# LOC100780296, STI1 domain-containing protein in Glycine max

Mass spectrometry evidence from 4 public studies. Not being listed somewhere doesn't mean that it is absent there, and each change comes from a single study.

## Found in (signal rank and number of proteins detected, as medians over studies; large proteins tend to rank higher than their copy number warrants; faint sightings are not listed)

- tofu: rank 660 of 1300 (1 study)
- root: rank 3100 of 5500 (1 study)
- alternative protein food: rank 2900 of 4300 (1 study)
- leaf: rank 4000 of 7200 (1 study)